== PHF6 (PHD finger protein 6), Homo sapiens (entries 1 to 261 of 784) ==

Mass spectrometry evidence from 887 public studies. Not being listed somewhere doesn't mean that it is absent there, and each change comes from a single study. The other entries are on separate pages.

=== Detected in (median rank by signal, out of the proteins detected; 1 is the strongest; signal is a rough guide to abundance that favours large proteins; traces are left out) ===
- KCNR cells  no. 560 of 8700 (1 study)
- acute myeloid leukemia cells  no. 400 of 4300 (1 study)
- neural progenitor cells  no. 530 of 7300 (3 studies, 480 to 620)
- Merkel cell carcinoma xenograft tumor (Homo sapiens with Mus musculus)  no. 730 of 11000 (1 study)
- embryoid bodies  no. 610 of 7200 (1 study)
- metastatic pancreatic ductal adenocarcinoma tumor  no. 610 of 7000 (1 study)
- KBM-7 cells  no. 640 of 7500 (1 study)
- MAST109 cells  no. 700 of 8700 (1 study)
- Mast97 cells  no. 740 of 8700 (1 study)
- stem cell-derived cerebral organoids  no. 620 of 5600 (1 study)
- double-positive cells  no. 660 of 5800 (1 study)
- KMS-34 cells  no. 610 of 4700 (1 study)
- HK-2 cells (Homo sapiens with Severe acute respiratory syndrome coronavirus 2)  no. 600 of 4300 (1 study)
- telencephalic organoids  no. 730 of 5900 (1 study)
- iPSC-derived neuronal cells  no. 840 of 7600 (1 study)
- neurons  no. 750 of 5800 (1 study)
- SW620 cells  no. 830 of 6500 (5 studies, 620 to 960)
- A431/CCKBR cells  no. 620 of 3500 (1 study)
- SNU-423 cells  no. 870 of 6600 (1 study)
- EBC-1 cells  no. 910 of 7100 (1 study)
- P12-ICHIKAWA cells  no. 640 of 3300 (1 study)
- SEM cells  no. 1000 of 8100 (1 study)
- T2 cells  no. 780 of 4700 (1 study)
- HAP1 cells  no. 1000 of 7000 (12 studies, middle half 860 to 1200)
- neural stem cells  no. 1100 of 8400 (2 studies, 650 to 1600)
- HEK293 Flp-In cells  no. 1200 of 8400 (1 study)
- MOLT-4 cells  no. 950 of 5600 (2 studies, 760 to 1100)
- neural stem cell spheroids  no. 660 of 2600 (1 study)
- HSB-2 cells  no. 750 of 3300 (1 study)
- MD55A3 cells  no. 1200 of 7700 (1 study)
- MOLT-16 cells  no. 770 of 3400 (1 study)
- ALL-SIL cells  no. 770 of 3300 (1 study)
- CD4+ T cells  no. 1200 of 7700 (3 studies, 980 to 4000)
- 293T cells  no. 990 of 5400 (2 studies, 790 to 1200)
- SW480 and SW620 cells  no. 820 of 3700 (1 study)
- 293T cells (Homo sapiens with Severe acute respiratory syndrome coronavirus 2)  no. 1200 of 7600 (1 study)
- Flp-In 293 cells  no. 1200 of 7700 (1 study)
- NCI-H1975 cells  no. 1200 of 7900 (1 study)
- KM12SM cells  no. 1200 of 6700 (1 study)
- iPSC-derived cardiomyocyte differentiation culture  no. 940 of 4400 (1 study)
- C-28/I2 cells  no. 880 of 3800 (1 study)
- CCRF-CEM cells  no. 870 of 3600 (1 study)
- iPSC-derived astrocytes (Homo sapiens with JC polyomavirus)  no. 1300 of 7600 (1 study)
- HaCaT cells (Homo sapiens with Human alphaherpesvirus 1)  no. 1100 of 5800 (1 study)
- SNU-C5 cells (Homo sapiens with Escherichia coli)  no. 1400 of 9100 (1 study)
- mammary xenograft tumor (Homo sapiens with Mus musculus)  no. 1300 of 8100 (1 study)
- PEER cells  no. 860 of 3400 (1 study)
- LPS141 cells  no. 1200 of 6600 (1 study)
- Jurkat cells  no. 1100 of 5900 (18 studies, middle half 790 to 1400)
- H1792 cells  no. 800 of 2900 (1 study)
- SNU-C5 cells  no. 1300 of 8000 (1 study)
- A549 cells (Homo sapiens with Human adenovirus C serotype 5)  no. 1100 of 5600 (1 study)
- SK-N-SH cells (Homo sapiens with Severe acute respiratory syndrome coronavirus 2)  no. 1000 of 4600 (1 study)
- BE(2)-C cells  no. 1100 of 5400 (2 studies, 820 to 1400)
- NALM-6 cells  no. 1400 of 8100 (1 study)
- SK-N-BE(2) cells  no. 1300 of 6600 (2 studies, 1200 to 1300)
- HEK293T cells (Homo sapiens with Severe acute respiratory syndrome coronavirus 2)  no. 1100 of 5200 (1 study)
- RPMI-8226 cells  no. 1200 of 6200 (2 studies, 1100 to 1400)
- KARPAS-45 cells  no. 920 of 3400 (1 study)
- T-ALL cells  no. 730 of 2100 (1 study)
- AC16 cells (Homo sapiens with Severe acute respiratory syndrome coronavirus 2)  no. 1100 of 4400 (1 study)
- HEK293T cells  no. 1200 of 5300 (46 studies, middle half 850 to 1500)
- T-REx-293 cells  no. 1300 of 7100 (2 studies, 100 to 2600)
- LOUCY cells  no. 970 of 3600 (1 study)
- JHOC-5 cells  no. 1300 of 6900 (2 studies, 1100 to 1600)
- neuroblastoma cells  no. 1000 of 3800 (1 study)
- blastocyst  no. 1200 of 5800 (1 study)
- HCCLM3 cells  no. 1300 of 5800 (1 study)
- ovarian clear cell carcinoma cells  no. 1300 of 6100 (1 study)
- Hep3B2.1-7 cells  no. 1300 of 6600 (1 study)
- SW480 cells  no. 1400 of 6700 (8 studies, middle half 920 to 1600)
- HEK293A cells  no. 1100 of 4400 (1 study)
- cerebral organoids  no. 1200 of 5400 (9 studies, middle half 1100 to 1800)
- HEK293 cells  no. 1300 of 5900 (49 studies, middle half 1000 to 1600)
- embryonic stem cells  no. 1400 of 7100 (6 studies, 250 to 2100)
- SH-SY5Y cells  no. 1400 of 7300 (14 studies, middle half 1200 to 1700)
- Panc-1 cells  no. 1300 of 5900 (7 studies, 790 to 3300)
- osteosarcoma cells  no. 1400 of 7100 (1 study)
- KM12C cells  no. 1400 of 6800 (1 study)
- CD34+ hematopoietic stem/progenitor cells  no. 1400 of 7000 (1 study)
- A431 cells  no. 1600 of 8000 (2 studies, 1300 to 1800)
- OCI cells  no. 950 of 2900 (1 study)
- 1BR3-hTERT cells  no. 1500 of 7400 (1 study)
- SK-N-BE(2) cells (Homo sapiens with Human alphaherpesvirus 3)  no. 1300 of 5600 (1 study)
- PANC-1 and stellate cell co-culture  no. 840 of 2200 (1 study)
- SK-N-BE(2)-C cells  no. 1200 of 4700 (1 study)
- BxPC-3 cells  no. 1000 of 3300 (3 studies, 950 to 1100)
- LNCaP-abl cells  no. 790 of 1900 (1 study)
- NCI-H929 cells  no. 1700 of 8500 (1 study)
- LM2 cells  no. 1600 of 7400 (1 study)
- LS180 cells  no. 1900 of 11000 (1 study)
- GSC456 glioblastoma stem cells  no. 1500 of 7000 (1 study)
- SK-OV-3 cells  no. 1300 of 4800 (3 studies, 1200 to 2500)
- Caki-1 cells  no. 1100 of 3400 (1 study)
- brain organoids (Homo sapiens with Oropouche virus)  no. 1400 of 5200 (1 study)
- SK-MEL-2 cells  no. 1500 of 6600 (1 study)
- Flp-In T-REx 293 cells  no. 1700 of 8300 (1 study)
- low-grade serous ovarian carcinoma cell lines  no. 1400 of 5500 (1 study)
- Ramos cells  no. 1300 of 4500 (5 studies, 1100 to 1800)
- H9 embryonic stem cells  no. 1300 of 4600 (1 study)
- SCC61 cells  no. 1100 of 3300 (1 study)
- RKO cells  no. 1500 of 5600 (8 studies, middle half 1100 to 2300)
- Huh7 cells (Homo sapiens with Severe acute respiratory syndrome coronavirus 2)  no. 1500 of 5900 (2 studies, 1200 to 1800)
- SUIT-2 cells  no. 980 of 2500 (1 study)
- IGROV1 cells  no. 1400 of 5200 (1 study)
- iPSC-derived neural cells  no. 1800 of 8300 (1 study)
- HT-29 cells  no. 1700 of 7100 (6 studies, 1200 to 2600)
- LN-18 cells  no. 950 of 2300 (1 study)
- prostate cancer cells  no. 1900 of 8400 (2 studies, 1400 to 2300)
- K029A cells  no. 1700 of 6600 (1 study)
- cancer cell lines  no. 1700 of 6900 (2 studies, 570 to 2900)
- U937 cells  no. 1600 of 5800 (5 studies, 1000 to 2600)
- OVSAHO cells  no. 1500 of 5000 (1 study)
- SW48 cells  no. 1200 of 3400 (1 study)
- NCI-H23 cells  no. 1600 of 6100 (2 studies, 1300 to 1900)
- limbal epithelial stem cells  no. 1300 of 4100 (1 study)
- HaCaT cells  no. 1800 of 7100 (4 studies, 1100 to 2800)
- BLM cells  no. 1800 of 7700 (1 study)
- VCaP cells  no. 1700 of 6300 (2 studies, 1600 to 1700)
- Hs 766T cells  no. 1100 of 2700 (1 study)
- ECRF24 cells  no. 1200 of 3300 (1 study)
- pluripotent stem cell-derived neurons  no. 1400 of 4100 (1 study)
- T24 cells  no. 1900 of 7700 (2 studies)
- hematopoietic stem cells  no. 1300 of 3500 (1 study)
- Huh7 xenograft tumor (Homo sapiens with Mus musculus)  no. 1400 of 4400 (1 study)
- HPDE cells  no. 1100 of 2500 (1 study)
- MCF10A cells  no. 1800 of 7200 (5 studies, 1500 to 2800)
- SUP-T1 cells  no. 1100 of 2700 (2 studies, 880 to 1400)
- induced pluripotent stem cells  no. 1900 of 7300 (17 studies, middle half 1600 to 2400)
- MIA PaCa-2 cells  no. 1600 of 5600 (10 studies, middle half 1600 to 1800)
- A549-hACE2 cells (Homo sapiens with Severe acute respiratory syndrome coronavirus 2)  no. 1800 of 6700 (1 study)
- BT40 cells  no. 1500 of 4600 (1 study)
- lymphoma cell lines  no. 2100 of 9100 (1 study)
- glioma stem cells  no. 1600 of 5300 (2 studies, 1400 to 1800)
- OECM-1 cells  no. 1800 of 6700 (1 study)
- iPSC-derived neural stem cells (Homo sapiens with Zika virus)  no. 860 of 1500 (1 study)
- A549-hACE2 cells  no. 1800 of 6700 (1 study)
- A673 cells  no. 1700 of 5900 (2 studies, 1300 to 2200)
- Calu-3 cells  no. 1900 of 7400 (2 studies, 1500 to 2400)
- Ishikawa cells  no. 1600 of 5400 (2 studies, 1200 to 2100)
- SK-MEL-28 cells  no. 1900 of 7000 (2 studies, 1100 to 2700)
- K562 cells  no. 1700 of 6000 (22 studies, middle half 1300 to 2100)
- OE33 cells  no. 1500 of 4600 (2 studies, 1200 to 1800)
- cervical squamous cell carcinoma cells  no. 1800 of 6300 (1 study)
- U1 cells (Homo sapiens with Human immunodeficiency virus 1)  no. 1800 of 6400 (1 study)
- Caki-2 cells  no. 1300 of 3300 (1 study)
- LM3 cells  no. 1600 of 5300 (1 study)
- RS4;11 cells  no. 1700 of 5800 (1 study)
- THP-1 cells (Homo sapiens with Semliki Forest virus)  no. 1600 of 4900 (1 study)
- NBL-S cells  no. 1400 of 3900 (1 study)
- SU-DIPGXIII cells  no. 1200 of 2600 (1 study)
- SIG-M5 cells  no. 1700 of 5800 (1 study)
- brainstem organoids  no. 1300 of 3000 (1 study)
- Kasumi-1 cells  no. 1500 of 4500 (3 studies, 1200 to 2100)
- OVCAR-3 cells  no. 2100 of 8700 (2 studies, 1900 to 2400)
- DAOY cells  no. 1900 of 7000 (1 study)
- teratoma  no. 1300 of 3400 (1 study)
- iPSC-derived midbrain progenitor cells  no. 1900 of 6700 (1 study)
- IMR-32 cells  no. 1300 of 3200 (1 study)
- CaOV3 cells  no. 1600 of 5000 (1 study)
- MNT-1 cells  no. 1800 of 5800 (2 studies, 1500 to 2000)
- QBI-293 cells  no. 1900 of 7000 (1 study)
- ACHN cells  no. 1400 of 3400 (1 study)
- JeKo-1 cells  no. 1700 of 5500 (1 study)
- TIG-3 cells  no. 1900 of 6700 (1 study)
- NT2-D1 cells  no. 1600 of 4800 (1 study)
- ES-2 cells  no. 1600 of 4800 (1 study)
- UT-7 cells  no. 1800 of 5900 (1 study)
- fibroblasts (Homo sapiens with Human betaherpesvirus 5)  no. 2000 of 6900 (1 study)
- JJN-3 cells  no. 2200 of 8400 (1 study)
- MDA-MB-231-LM2 cells  no. 1800 of 5600 (1 study)
- iPSC-derived cardiomyocytes  no. 1800 of 6000 (3 studies, 920 to 4100)
- HMC3 cells  no. 2100 of 8100 (2 studies, 1800 to 2400)
- H1688 cells  no. 1100 of 2200 (1 study)
- peripheral blood AML blasts  no. 1800 of 5500 (1 study)
- PLB-985 cells  no. 1900 of 5900 (1 study)
- mobilized peripheral blood CD34+ cells  no. 2200 of 8300 (1 study)
- SK-MEL-147 cells  no. 2200 of 8000 (1 study)
- skin fibroblasts  no. 1900 of 6400 (2 studies, 1700 to 2200)
- PL45 cells  no. 1200 of 2500 (1 study)
- KURAMOCHI cells  no. 1700 of 5100 (1 study)
- colorectal tumor  no. 2200 of 8000 (2 studies, 310 to 4100)
- KG-1 cells  no. 1900 of 6000 (1 study)
- HPAF-II cells  no. 1500 of 3800 (2 studies, 1100 to 1900)
- Calu-3 cells (Homo sapiens with Severe acute respiratory syndrome coronavirus 2)  no. 2100 of 7400 (3 studies, 1600 to 2200)
- THP-1 cells  no. 1900 of 5900 (12 studies, middle half 1500 to 2300)
- glioblastoma cells  no. 2100 of 7200 (3 studies, 1600 to 5500)
- kidney organoids  no. 1500 of 3800 (2 studies, 1100 to 1900)
- prostate cancer organoids  no. 2100 of 7100 (1 study)
- colon organoids  no. 2100 of 7500 (1 study)
- LNCaP AI cells  no. 2000 of 6700 (1 study)
- MEG-01 cells  no. 2100 of 7300 (2 studies, 2100 to 2200)
- HT-1080 cells  no. 2000 of 6600 (4 studies, 1900 to 2600)
- BT-549 cells  no. 1900 of 5900 (4 studies, 1500 to 2600)
- giant cell tumor of bone cells  no. 2100 of 7000 (1 study)
- glioblastoma stem cells  no. 1500 of 3400 (1 study)
- A549 cells (Homo sapiens with Influenza A virus)  no. 2100 of 7100 (4 studies, 1200 to 3200)
- HSC-6 cells  no. 1400 of 3200 (1 study)
- NIH:OVCAR-3 cells  no. 1800 of 4900 (1 study)
- UM-UC-3 cells  no. 1600 of 4100 (2 studies)
- Huh7 cells  no. 2200 of 7400 (9 studies, middle half 1900 to 3000)
- Patu-T cells  no. 1300 of 2800 (1 study)
- iPSC-derived neurons  no. 2100 of 6600 (5 studies, 1000 to 3400)
- HUVEC-CS cells  no. 2000 of 5900 (1 study)
- NB1 cells  no. 2300 of 8300 (2 studies, 1600 to 3000)
- bladder cancer cell lines  no. 1800 of 4900 (1 study)
- A549 cells (Homo sapiens with Severe acute respiratory syndrome coronavirus 2)  no. 1700 of 4500 (3 studies, 1700 to 2000)
- RD cells (Homo sapiens with Enterovirus A71)  no. 1300 of 2600 (1 study)
- RD cells  no. 2200 of 7700 (2 studies, 1700 to 2800)
- HCT-15 cells  no. 1900 of 5400 (1 study)
- A-498 cells  no. 1900 of 5300 (2 studies, 1500 to 2300)
- 143B cells  no. 1700 of 4500 (1 study)
- MDA-MB-468 cells  no. 2000 of 6200 (4 studies, 1200 to 2500)
- HBEC3-KT cells  no. 1800 of 4600 (1 study)
- NCI-H660 cells  no. 2500 of 9500 (1 study)
- OCI-AML2 cells  no. 1900 of 5200 (2 studies, 1800 to 2000)
- PC-3 and PC-3M cells  no. 1300 of 2600 (1 study)
- mesenchymal stem cells  no. 2200 of 7200 (2 studies, 1700 to 2700)
- iPSC-derived podocytes  no. 1500 of 3400 (1 study)
- endothelial cells  no. 1700 of 4300 (1 study)
- astrocytes (Homo sapiens with Human immunodeficiency virus 1 with Severe acute respiratory syndrome coronavirus 2)  no. 2000 of 5600 (1 study)
- Burkitt lymphoma tumor  no. 1800 of 4900 (1 study)
- SKOV3-IP1 cells  no. 2100 of 6300 (1 study)
- LS174T cells  no. 1800 of 4700 (2 studies, 1300 to 2300)
- BPH1 cells  no. 1000 of 1600 (1 study)
- induced neurons  no. 2200 of 6700 (4 studies, 1300 to 3900)
- NLF cells  no. 1600 of 3600 (1 study)
- bone marrow plasma cells  no. 1900 of 4900 (2 studies, 1800 to 2000)
- cortical organoids  no. 1900 of 4900 (3 studies, 1700 to 3100)
- iPSC-derived myoblasts  no. 2000 of 5700 (1 study)
- cultured cancer cells  no. 2400 of 8300 (1 study)
- LUHMES cells  no. 1800 of 4700 (2 studies, 1800 to 1900)
- SET-2 cells  no. 2100 of 5900 (1 study)
- N/TERT-1 keratinocytes  no. 2200 of 6900 (1 study)
- MCF7 and T47D cells  no. 2300 of 7400 (1 study)
- SD-1 cells  no. 2000 of 5700 (1 study)
- CHME3 cells  no. 1600 of 3800 (1 study)
- iPS cells  no. 1600 of 3400 (5 studies, 1000 to 2000)
- HEL cells  no. 2000 of 5500 (1 study)
- leukemic stem/progenitor cells  no. 2400 of 7800 (1 study)
- HFFF2 cells (Homo sapiens with Human betaherpesvirus 5)  no. 2200 of 6800 (1 study)
- lentoid bodies  no. 2500 of 8700 (1 study)
- OCI-Ly1 cells  no. 2400 of 7900 (1 study)
- Huh7 cells (Homo sapiens with MERS coronavirus)  no. 2300 of 6900 (1 study)
- urothelial cells  no. 2400 of 7500 (1 study)
- peripheral blood leukemia cells  no. 2100 of 5600 (3 studies, 1700 to 2200)
- RC-K8 cells  no. 2400 of 7800 (1 study)
- AC16 cells  no. 2200 of 6500 (2 studies, 2000 to 2400)
- T cells  no. 1700 of 4000 (5 studies, 710 to 2500)
- coronary artery endothelial cells  no. 1900 of 4800 (2 studies, 1200 to 2600)
- WM239A cells  no. 2400 of 7200 (1 study)
- urothelial cells (Homo sapiens with BK polyomavirus)  no. 2400 of 7500 (1 study)
- PEO1 cells  no. 2200 of 6300 (1 study)
- BT-20 cells  no. 2200 of 6000 (2 studies, 1900 to 2400)
- CD34+ bone marrow cells  no. 1800 of 4100 (1 study)
- mesangial cells  no. 2300 of 6800 (1 study)
- OV81.2 cells  no. 2400 of 7200 (1 study)
- OKF6/TERT1 cells  no. 1800 of 4100 (1 study)
- pluripotent stem cells  no. 2100 of 5600 (1 study)
- A549 cells  no. 2300 of 6500 (23 studies, middle half 1900 to 2700)
- Expi293F cells  no. 1600 of 3400 (1 study)